BRK1 BRICK1 subunit of SCAR/WAVE actin nucleating complex in Sus scrofa

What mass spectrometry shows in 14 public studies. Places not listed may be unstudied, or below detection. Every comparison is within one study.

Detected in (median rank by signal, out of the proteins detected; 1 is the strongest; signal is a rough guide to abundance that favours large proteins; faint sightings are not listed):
breast; rank 740 of 2200 (1 study)
pancreatic ductal organoids; rank 1600 of 8300 (1 study)
lung; rank 1400 of 4600 (1 study)
jejunum; rank 1400 of 3500 (1 study)
cerebral cortex; rank 1700 of 4600 (1 study)
proximal colon; rank 1600 of 3500 (1 study)
ileum; rank 1600 of 3300 (1 study)
caudate nucleus; rank 2000 of 5100 (1 study)
lung; rank 1500 of 2400 (1 study)
lung lower lobe; rank 1800 of 3200 (1 study)
cecum; rank 1900 of 3500 (1 study)
endometrium; rank 2300 of 5100 (1 study)
granulosa cells; rank 1900 of 3100 (1 study)
anterior pituitary cells; rank 2700 of 6400 (1 study)
lung upper lobe; rank 2000 of 2900 (1 study)
stomach pylorus; rank 2000 of 3000 (1 study)
pancreas; rank 3600 of 6500 (2 studies, 2800 to 4300)
longissimus dorsi muscle; rank 3200 of 5100 (1 study)
liver; rank 3400 of 5600 (1 study)